Zebrafish PAC2 cells: stationary versus exponential growth phase proteome (rows 1–258 of 1033)

Zebrafish PAC2 embryonic cells were cultured in L-15 medium with 5% fetal calf serum and harvested at day 8 after seeding, in exponential growth, and at day 14, when the confluent culture had stopped expanding. The medium was replaced on day 7. Whole-cell proteomes were compared by label-free data-independent acquisition mass spectrometry.

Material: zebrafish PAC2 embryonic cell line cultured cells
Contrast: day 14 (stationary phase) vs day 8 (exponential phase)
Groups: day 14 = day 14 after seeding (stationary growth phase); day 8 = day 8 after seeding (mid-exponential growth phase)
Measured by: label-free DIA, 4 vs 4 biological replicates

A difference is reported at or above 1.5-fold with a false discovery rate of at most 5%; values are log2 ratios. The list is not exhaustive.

Of 6308 proteins compared, 513 were higher and 520 lower in “day 14” than in “day 8”.

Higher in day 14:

| symbol | protein | log2 ratio | replicates agreeing |
| --- | --- | --- | --- |
| raf1b | RAF proto-oncogene serine/threonine-protein kinase | +5.5 | 4/4 |
| si:dkey-171c9.3 | Uncharacterized protein si:dkey-171c9.3 | +5.3 | 4/4 |
| rbp4 | Plasma retinol-binding protein II | +5.2 | 4/4 |
| phf11 | PHD finger protein 11 isoform X2 | +4.3 | 4/4 |
| LOC100538089 | Interferon-induced protein 44-like | +4.3 | 4/4 |
| A0A8M1PZ09 |  | +3.8 | 4/4 |
| ifitm1 | IFITM1 | +2.8 | 4/4 |
| lum | Lumican | +2.7 | 4/4 |
| col2a1b | Collagen type II, alpha-1b | +2.5 | 4/4 |
| emilin1b | Elastin microfibril interfacer 1b | +2.5 | 4/4 |
| sparc | SPARC | +2.5 | 4/4 |
| A0A8M2BDZ6 |  | +2.3 | 4/4 |
| isg15 | ISG15 ubiquitin-like modifier | +2.2 | 4/4 |
| col11a1b | Collagen type XI alpha-1b | +2.2 | 4/4 |
| dap1b | Death-associated protein-like 1 homolog | +2.2 | 4/4 |
| A0A8M9PSK5 |  | +2.2 | 4/4 |
| plpp1b | Phospholipid phosphatase 1 | +2.1 | 4/4 |
| cd9r | Tetraspanin | +2.1 | 4/4 |
| col1a1b | Collagen, type I, alpha 1b isoform X1 | +2.1 | 4/4 |
| nt5dc2 | 5'-nucleotidase domain-containing 2 | +2.1 | 4/4 |
| nupr1b | Nuclear protein 1b | +2.0 | 4/4 |
| sacs2 | Sacsin | +2.0 | 4/4 |
| A0A8M6Z0G5 |  | +2.0 | 4/4 |
| col5a2a | Collagen, type V, alpha 2a precursor | +2.0 | 4/4 |
| si:dkey-7j14.6 | Si:dkey-7j14.6 | +2.0 | 4/4 |
| A0A8M3B2N6 |  | +2.0 | 4/4 |
| zgc:110843 | Uncharacterized protein LOC541492 | +2.0 | 4/4 |
| LOC558721 | Uncharacterized protein | +2.0 | 4/4 |
| dhx58 | RNA helicase | +1.9 | 4/4 |
| col26a1 | Uncharacterized protein col26a1 isoform X1 | +1.9 | 4/4 |
| col12a1b | Collagen alpha-1(XII) chain | +1.9 | 4/4 |
| phykpl | 5-phosphohydroxy-L-lysine phospho-lyase | +1.8 | 4/4 |
| tmsb4x | Thymosin beta | +1.8 | 4/4 |
| ifit16 | Interferon-induced protein with tetratricopeptide repeats 16 | +1.8 | 4/4 |
| col6a2 | Collagen alpha-2(VI) chain | +1.8 | 4/4 |
| stat2 | Signal transducer and activator of transcription | +1.8 | 4/4 |
| tnfaip2a | Tumor necrosis factor alpha-induced protein 2a isoform X1 | +1.8 | 4/4 |
| hmox1a | Heme oxygenase | +1.8 | 4/4 |
| col11a1a | Collagen, type XI, alpha 1a | +1.8 | 4/4 |
| col1a1a | Chihuahua | +1.7 | 4/4 |
| col1a2 | Collagen alpha-2(I) chain isoform X1 | +1.7 | 4/4 |
| sult3st1 | Sulfotransferase | +1.7 | 4/4 |
| bmp1a | Metalloendopeptidase | +1.7 | 4/4 |
| col18a1a | Collagen type XVIII alpha 1 chain a isoform X2 | +1.7 | 4/4 |
| LOC100330744 | Uncharacterized protein isoform X1 | +1.6 | 4/4 |
| acss1 | Acetyl-coenzyme A synthetase | +1.6 | 4/4 |
| rbm42 | RNA-binding protein 42 | +1.6 | 4/4 |
| rpz2 | Rapunzel 2 | +1.6 | 4/4 |
| rcn3 | Reticulocalbin 3, EF-hand calcium binding domain | +1.6 | 4/4 |
| lmbrd1 | Lysosomal cobalamin transport escort protein LMBD1 | +1.6 | 4/4 |
| sypl1 | Synaptophysin-like 1 | +1.6 | 4/4 |
| igfbp6b | Insulin-like growth factor-binding protein 6 | +1.6 | 4/4 |
| mrc2 | C-type mannose receptor 2 | +1.5 | 4/4 |
| col8a2 | Collagen alpha-2(VIII) chain isoform X1 | +1.5 | 4/4 |
| ndrg2 | Protein NDRG2 | +1.5 | 4/4 |
| dcakd | Dephospho-CoA kinase domain-containing protein | +1.5 | 4/4 |
| cyp27a2 | Si:ch211-113j14.1 | +1.5 | 4/4 |
| lipf | Lipase | +1.5 | 4/4 |
| gstz1 | Maleylacetoacetate isomerase | +1.5 | 4/4 |
| aox6 | Aldehyde oxidase 6 | +1.5 | 4/4 |
| ctsla | Cathepsin La isoform X1 | +1.5 | 4/4 |
| dpy19l1l | Dpy-19-like 1, like | +1.5 | 4/4 |
| A0A8M9PD17 |  | +1.5 | 4/4 |
| slc44a2 | Choline transporter-like protein 2 | +1.4 | 4/4 |
| col6a1 | Collagen, type VI, alpha 1 | +1.4 | 4/4 |
| ppp2caa | Serine/threonine-protein phosphatase | +1.4 | 4/4 |
| rpz5 | Rapunzel 5 | +1.4 | 4/4 |
| ndufa2 | NADH dehydrogenase [ubiquinone] 1 alpha subcomplex subunit 2 | +1.4 | 4/4 |
| itih6 | Inter-alpha-trypsin inhibitor heavy chain H6 | +1.4 | 4/4 |
| impdh1b | Inosine-5'-monophosphate dehydrogenase | +1.4 | 4/4 |
| dnajc19 | Mitochondrial import inner membrane translocase subunit TIM14 | +1.4 | 3/3 |
| sdhb | Succinate dehydrogenase [ubiquinone] iron-sulfur subunit, mitochondrial | +1.4 | 4/4 |
| si:ch211-105c13.3 | Si:ch211-105c13.3 | +1.4 | 4/4 |
| znfx1 | NFX1-type zinc finger-containing protein 1 | +1.4 | 4/4 |
| mmp2 | 72 kDa type IV collagenase | +1.3 | 4/4 |
| ctbs | Di-N-acetylchitobiase | +1.3 | 4/4 |
| gnsa | N-acetylglucosamine-6-sulfatase | +1.3 | 4/4 |
| glyctk | Glycerate kinase | +1.3 | 4/4 |
| synpo | Synaptopodin | +1.3 | 4/4 |
| tor4a | Torsin-4A | +1.3 | 4/4 |
| rigi | RNA helicase | +1.3 | 4/4 |
| haao | 3-hydroxyanthranilate 3,4-dioxygenase | +1.3 | 4/4 |
| enpp1 | Ectonucleotide pyrophosphatase/phosphodiesterase family member 1 isoform X2 | +1.3 | 4/4 |
| nid1a | Nidogen 1a | +1.3 | 4/4 |
| fuom | Fucose mutarotase | +1.3 | 4/4 |
| si:ch211-225b11.1 | Transporter | +1.3 | 4/4 |
| sirt3 | NAD-dependent protein deacetylase sirtuin-3, mitochondrial isoform X1 | +1.3 | 4/4 |
| ndufab1a | Acyl carrier protein | +1.3 | 4/4 |
| scd | stearoyl-CoA 9-desaturase | +1.3 | 4/4 |
| lect2.2 | Leukocyte cell-derived chemotaxin-2 | +1.3 | 4/4 |
| plxdc2b | Plexin domain containing 2 | +1.3 | 4/4 |
| rrbp1b | Ribosome-binding protein 1b | +1.3 | 4/4 |
| pomk | Protein O-mannose kinase | +1.3 | 4/4 |
| rnf114 | E3 ubiquitin-protein ligase RNF114 | +1.3 | 4/4 |
| ggh | folate gamma-glutamyl hydrolase | +1.2 | 4/4 |
| copz2 | Coatomer subunit zeta | +1.2 | 4/4 |
| tifa | TRAF-interacting protein with FHA domain-containing protein A | +1.2 | 4/4 |
| acp2 | Lysosomal acid phosphatase | +1.2 | 4/4 |
| A0A8M9Q1J9 |  | +1.2 | 4/4 |
| ifi44a1 | Interferon-induced protein 44-like | +1.2 | 4/4 |
| si:ch211-175m2.5 | Si:ch211-175m2.5 | +1.2 | 4/4 |
| stat1a | Signal transducer and activator of transcription | +1.2 | 4/4 |
| A0A8M6Z3C7 |  | +1.2 | 4/4 |
| serpinh1b | Serpin H1 | +1.2 | 4/4 |
| ttc38 | Tetratricopeptide repeat protein 38 | +1.2 | 4/4 |
| lgmn | Legumain | +1.2 | 4/4 |
| scrn3 | Secernin-3 | +1.2 | 4/4 |
| wu:fj29h11 | Wu:fj29h11 | +1.2 | 4/4 |
| b2ml | Beta-2-microglobulin | +1.2 | 4/4 |
| rmdn1 | Regulator of microtubule dynamics protein 1 | +1.2 | 4/4 |
| ppic | Peptidyl-prolyl cis-trans isomerase | +1.2 | 4/4 |
| hs2st1b | Heparan sulfate 2-O-sulfotransferase 1 | +1.2 | 4/4 |
| pkp3b | Plakophilin 3b | +1.1 | 4/4 |
| pcsk9 | Proprotein convertase subtilisin/kexin type 9 | +1.1 | 4/4 |
| mon1bb | Vacuolar fusion protein MON1 homolog | +1.1 | 4/4 |
| rpe65b | All-trans-retinyl ester 13-cis isomerohydrolase | +1.1 | 4/4 |

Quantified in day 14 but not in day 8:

| gene | name | replicates detected |
| --- | --- | --- |
| sez6l | Seizure-related 6 homolog (mouse)-like | 4/4 |
| itga11a | Integrin alpha-11a isoform X1 | 4/4 |
| adamts1 | A disintegrin and metalloproteinase with thrombospondin motifs 1 | 4/4 |
| loxl3a | Lysyl oxidase homolog 3A | 4/4 |
| scarb1 | Scavenger receptor class B member 1 | 4/4 |
| wu:fa11g10 | Ferritin | 4/4 |
| antkmt | Adenine nucleotide translocase lysine N-methyltransferase | 4/4 |
| lama1 | Laminin A chain | 4/4 |
| mertka | receptor protein-tyrosine kinase | 4/4 |
| pcmtd1 | Protein-L-isoaspartate O-methyltransferase domain-containing protein 1 | 4/4 |

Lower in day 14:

| gene name | name | log2 ratio | replicates agreeing |
| --- | --- | --- | --- |
| spdl1 | Protein Spindly | -7.7 | 2/2 |
| A0A8M9Q0B8 |  | -3.6 | 3/3 |
| ncapg2 | Condensin-2 complex subunit G2 | -3.4 | 4/4 |
| atr | Serine/threonine-protein kinase ATR | -3.1 | 2/2 |
| epha2a | receptor protein-tyrosine kinase | -3.0 | 4/4 |
| cpeb4b | Cytoplasmic polyadenylation element-binding protein 4b | -2.9 | 3/3 |
| tpx2 | Targeting protein for Xklp2 isoform X2 | -2.9 | 4/4 |
| chst6 | Sulfotransferase | -2.5 | 4/4 |
| hccsa.1 | Holocytochrome c-type synthase | -2.4 | 4/4 |
| sema3e | Semaphorin-3E isoform X1 | -2.4 | 4/4 |
| sqlea | Squalene monooxygenase | -2.4 | 4/4 |
| anln | Anillin | -2.3 | 4/4 |
| A0A8M1REG3 |  | -2.3 | 4/4 |
| arhgef39 | Rho guanine nucleotide exchange factor (GEF) 39 | -2.3 | 4/4 |
| vtg1 | Vitellogenin 1 | -2.2 | 2/2 |
| dimt1l | rRNA adenine N(6)-methyltransferase | -2.2 | 4/4 |
| cenpp | Centromere protein P | -2.2 | 4/4 |
| aurkb | Aurora kinase B | -2.2 | 4/4 |
| ube2g1b | Ubiquitin-conjugating enzyme E2 G1 | -2.1 | 3/3 |
| A0A8M6Z1D1 |  | -2.1 | 4/4 |
| gapdh | Glyceraldehyde-3-phosphate dehydrogenase | -2.1 | 3/3 |
| phlda2 | Pleckstrin homology-like domain family A member 2 | -2.1 | 4/4 |
| nuak1a | non-specific serine/threonine protein kinase | -2.1 | 4/4 |
| kpna2 | Importin subunit alpha | -2.0 | 4/4 |
| armc1l | Armadillo repeat-containing protein 1 | -2.0 | 3/3 |
| anln2 | Anillin, actin binding protein 2 isoform X5 | -2.0 | 4/4 |
| pbk | Lymphokine-activated killer T-cell-originated protein kinase homolog | -2.0 | 4/4 |
| prmt6 | Protein arginine N-methyltransferase 6 | -2.0 | 3/3 |
| erc1b | ELKS/Rab6-interacting/CAST family member 1 isoform X4 | -2.0 | 2/2 |
| fstb | Follistatin b isoform 2 precursor | -1.9 | 4/4 |
| si:ch211-266i6.3 | Cytoskeleton-associated protein 2 isoform X2 | -1.9 | 4/4 |
| max | Protein max | -1.9 | 4/4 |
| A0A8M2BAY8 |  | -1.9 | 4/4 |
| dut | Deoxyuridine 5'-triphosphate nucleotidohydrolase | -1.9 | 4/4 |
| fancd2 | FA complementation group D2 | -1.9 | 4/4 |
| pip5k1aa | Phosphatidylinositol-4-phosphate 5-kinase, type I, alpha | -1.9 | 3/3 |
| top2a | DNA topoisomerase 2 | -1.9 | 4/4 |
| pcolce2b | Procollagen C-endopeptidase enhancer 2b | -1.9 | 4/4 |
| mki67 | Marker of proliferation Ki-67 | -1.8 | 4/4 |
| hif1an | Hypoxia-inducible factor 1-alpha inhibitor | -1.8 | 4/4 |
| si:dkey-23a13.2 | Roundabout homolog 4 | -1.8 | 4/4 |
| ncapd3 | Condensin-2 complex subunit D3 | -1.8 | 4/4 |
| rrm2 | Ribonucleoside-diphosphate reductase subunit M2 | -1.8 | 4/4 |
| peds1b | Transmembrane protein 189 | -1.8 | 4/4 |
| kif20a | Kinesin-like protein | -1.8 | 4/4 |
| dnajb5 | DnaJ heat shock protein family (Hsp40) member B5 | -1.8 | 4/4 |
| hells | Proliferation-associated SNF2-like protein | -1.8 | 4/4 |
| anapc5 | Anaphase-promoting complex subunit 5 | -1.8 | 4/4 |
| ercc6l | DNA excision repair protein ERCC-6-like | -1.8 | 4/4 |
| cenpi | Centromere protein I | -1.7 | 2/2 |
| rwdd1 | RWD domain-containing protein 1 | -1.7 | 4/4 |
| dck | Dck protein | -1.7 | 4/4 |
| kif20ba | Kinesin-like protein KIF20B isoform X1 | -1.7 | 4/4 |
| tk1 | Thymidine kinase | -1.7 | 4/4 |
| crabp2a | Cellular retinoic acid binding protein type II | -1.7 | 4/4 |
| tfr1b | Transferrin receptor protein 1 | -1.7 | 4/4 |
| suz12a | Polycomb protein suz12-A | -1.7 | 4/4 |
| tfr1a | Transferrin receptor protein 1 | -1.6 | 4/4 |
| ckap2l | Novel protein | -1.6 | 4/4 |
| fanci | Fanconi anemia group I protein isoform X1 | -1.6 | 4/4 |
| chchd10 | Coiled-coil-helix-coiled-coil-helix domain-containing 10 | -1.6 | 4/4 |
| ccnb1 | G2/mitotic-specific cyclin-B1 | -1.6 | 4/4 |
| zgc:109951 | deoxyguanosine kinase | -1.6 | 3/3 |
| sdc2 | Syndecan | -1.6 | 4/4 |
| grwd1 | Glutamate-rich WD repeat-containing protein 1 | -1.6 | 4/4 |
| kif4 | Kinesin family member 4 | -1.6 | 4/4 |
| pinx1 | Hepatocellular carcinoma-related putative tumor suppressor LPTS | -1.6 | 2/2 |
| snupn | Snurportin-1 | -1.6 | 2/2 |
| A0A8M9QGI0 |  | -1.5 | 4/4 |
| osbpl3b | Oxysterol-binding protein | -1.5 | 4/4 |
| esco2 | N-acetyltransferase ESCO2 | -1.5 | 4/4 |
| ccn1 | CCN family member 1 | -1.5 | 4/4 |
| si:ch211-196c10.15 | Si:ch211-196c10.15 | -1.5 | 4/4 |
| uck2a | Uridine-cytidine kinase 2-A | -1.5 | 4/4 |
| bmal2 | Aryl hydrocarbon receptor nuclear translocator-like 2 | -1.5 | 4/4 |
| rbms1a | RNA-binding motif, single-stranded-interacting protein 1 isoform X2 | -1.5 | 4/4 |
| cluha | Clustered mitochondria protein homolog | -1.5 | 4/4 |
| sec14l1 | SEC14-like 1 (S. cerevisiae) | -1.5 | 3/3 |
| fdft1 | Squalene synthase | -1.5 | 4/4 |
| rb1 | Retinoblastoma-associated protein | -1.4 | 4/4 |
| pole2 | DNA polymerase epsilon subunit | -1.4 | 4/4 |
| nrg1 | Neuregulin 1 | -1.4 | 4/4 |
| pnp5b | Purine nucleoside phosphorylase | -1.4 | 4/4 |
| emg1 | 18S rRNA (pseudouridine(1248)-N1)-methyltransferase | -1.4 | 4/4 |
| tyms | Thymidylate synthase | -1.4 | 4/4 |
| arhgap46a | Uncharacterized protein isoform X1 | -1.4 | 4/4 |
| cip2a | Protein CIP2A isoform X2 | -1.4 | 4/4 |
| nsd2 | Histone-lysine N-methyltransferase NSD2 | -1.4 | 4/4 |
| hpdl | 4-hydroxyphenylpyruvate dioxygenase | -1.4 | 4/4 |
| A0A8M9PZB2 |  | -1.4 | 4/4 |
| msmo1 | Methylsterol monooxygenase 1 | -1.4 | 4/4 |
| ccdc80 | Coiled-coil domain-containing protein 80 | -1.4 | 4/4 |
| chaf1b | Chromatin assembly factor 1 subunit B | -1.4 | 4/4 |
| pole | DNA polymerase epsilon catalytic subunit | -1.4 | 4/4 |
| M9MMA4 |  | -1.4 | 4/4 |
| pola2 | DNA polymerase alpha subunit B | -1.4 | 4/4 |
| lyar | Cell growth-regulating nucleolar protein | -1.4 | 4/4 |
| cluh | Clustered mitochondria protein homolog | -1.4 | 4/4 |
| rrn3 | RNA polymerase I-specific transcription initiation factor RRN3 | -1.4 | 4/4 |
| fgfrl1b | Fibroblast growth factor receptor-like 1 | -1.4 | 4/4 |
| A0A8M3AHT8 |  | -1.3 | 4/4 |
| chaf1a | Chromatin assembly factor 1 subunit A | -1.3 | 4/4 |
| A0A8M1REI0 |  | -1.3 | 4/4 |
| pdcd2 | Programmed cell death 2 | -1.3 | 4/4 |
| asf1ba | Histone chaperone asf1b-A | -1.3 | 4/4 |
| alkbh8 | tRNA (carboxymethyluridine(34)-5-O)-methyltransferase | -1.3 | 4/4 |
| dnmt1 | DNA (cytosine-5)-methyltransferase | -1.3 | 4/4 |
| naprt | Nicotinate phosphoribosyltransferase | -1.3 | 4/4 |
| cdc45 | CDC45 cell division cycle 45 homolog (S. cerevisiae) | -1.3 | 4/4 |
| si:dkey-12l12.1 | Uncharacterized protein si:dkey-12l12.1 isoform X1 | -1.3 | 4/4 |
| esrra | Steroid hormone receptor ERR1 isoform X1 | -1.3 | 4/4 |
| msh6 | DNA mismatch repair protein | -1.3 | 4/4 |
| foxred2 | FAD-dependent oxidoreductase domain-containing protein 2 | -1.3 | 4/4 |
| endog | Endonuclease | -1.3 | 4/4 |
| nfatc1 | Nuclear factor of activated T-cells calcineurin-dependent 1 | -1.3 | 4/4 |
| tlcd2 | TLC domain-containing protein 2 | -1.3 | 4/4 |
| sqstm1 | Protein ref(2)P | -1.3 | 4/4 |

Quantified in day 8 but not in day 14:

| gene | name | replicates detected |
| --- | --- | --- |
| prc2 | Zgc:86764 | 4/4 |
| mafk | Transcription factor MafK isoform X1 | 4/4 |
| kitlga | Kit ligand | 4/4 |
| pik3r3b | Phosphatidylinositol 3-kinase regulatory subunit gamma | 4/4 |
| timp2a | Metalloproteinase inhibitor 2 | 4/4 |
| cbsa | Cystathionine beta-synthase | 4/4 |
| gga3a | Gga3 protein | 4/4 |
| zfp36l1b | mRNA decay activator protein ZFP36 | 4/4 |
| poc1b | POC1 centriolar protein homolog B | 4/4 |
| ccna2 | Cyclin-A2 | 4/4 |
| tmod4 | Sk-tropomodulin | 4/4 |
| ezh2 | Histone-lysine N-methyltransferase EZH2 | 4/4 |
| hmgcra | 3-hydroxy-3-methylglutaryl coenzyme A reductase | 4/4 |
| nuf2 | Kinetochore protein Nuf2 | 4/4 |
| srpx | Sushi repeat-containing protein SRPX isoform X1 | 4/4 |

Proteins for mitosis and DNA replication, such as aurora kinase B, TPX2, anillin, condensin-2 subunit G2 and cyclin A2, fall in the stationary phase, as do the sterol-synthesis enzymes squalene monooxygenase and HMG-CoA reductase. Rising proteins include collagens, lumican and SPARC, pointing to extracellular matrix deposition, together with interferon-linked proteins such as ISG15, IFITM1 and DHX58. A few single-protein folds are very large and likely reflect low-abundance proteins near the detection limit.